## SM 41:2

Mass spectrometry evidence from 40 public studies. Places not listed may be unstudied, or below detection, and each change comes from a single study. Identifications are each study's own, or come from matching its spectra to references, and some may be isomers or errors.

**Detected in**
* blood plasma (Homo sapiens) [10 studies]
* blood serum (Homo sapiens) [4 studies]
* retina (Mus musculus) [3 studies]
* sciatic nerve (Mus musculus) [3 studies]
* blood plasma (Mus musculus) [3 studies]
* Huh-7 Lok cells (Homo sapiens) [2 studies]
* kidney (Mus musculus) [2 studies]
* right ventricle (Ovis aries) [2 studies]
* blood plasma (Canis lupus familiaris) [1 study]
* Huh7 cells (Homo sapiens) [1 study]
* subcutaneous adipose tissue (Homo sapiens) [1 study]
* GSC 8-11 cells (Homo sapiens) [1 study]
* pancreatic cyst fluid (Homo sapiens) [1 study]
* skeletal muscle (Homo sapiens) [1 study]
* muscle (Homo sapiens) [1 study]
* prostate (Homo sapiens) [1 study]
* umbilical cord blood plasma (Homo sapiens) [1 study]
* cord blood plasma (Homo sapiens) [1 study]
* adipose stem cells (Homo sapiens) [1 study]
* Hep3B cells (Homo sapiens) [1 study]
* liver (Mus musculus) [1 study]
* dorsal root ganglion (Mus musculus) [1 study]
* macrophages (Mus musculus) [1 study]
* skeletal muscle (Mus musculus) [1 study]
* cerebellum (Mus musculus) [1 study]
* hypothalamus (Mus musculus) [1 study]
* medulla (Mus musculus) [1 study]
* midbrain (Mus musculus) [1 study]
* pons (Mus musculus) [1 study]
* thalamus (Mus musculus) [1 study]
* lung airways (Mus musculus) [1 study]
* blood plasma (Rattus norvegicus) [1 study]
* supraspinatus muscle (Rattus norvegicus) [1 study]
* distal colon (Rattus norvegicus) [1 study]
* colon (Rattus norvegicus) [1 study]
* intestinal neoplasm (Rattus norvegicus) [1 study]

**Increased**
* high-fat diet vs control diet, at 24 weeks [blood plasma of male C57BL/6 mice]: 1.5-fold (n=8)
* 16 weeks vs 3 weeks old [cerebellum of male and female C57BL/6NCrl mice]: 3.2-fold (n=16)
* 16 weeks vs 3 weeks old [cerebral cortex of male and female C57BL/6NCrl mice]: 9.6-fold (n=16)
* high-fat diet vs control diet, at 16 weeks [dorsal root ganglia of male C57BL/6 mice]: 1.7-fold (n=10)
* high-fat diet vs control diet, at 24 weeks [dorsal root ganglia of male C57BL/6 mice]: 1.7-fold (n=10)

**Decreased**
* tumor vs no tumor, without fish oil [distal colon of rats]: 2.4-fold (n=3)
* diet reversal to 10% fat vs continued high-fat diet, at 24 weeks [dorsal root ganglia of male C57BL/6 mice]: 2.1-fold (n=10)

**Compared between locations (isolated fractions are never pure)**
* cerebellum vs cerebral cortex, both 16 weeks old [Mus musculus]: 2.1-fold higher (n=16)
* cord blood vs first trimester maternal plasma [Homo sapiens]: 1.6-fold lower (n=44)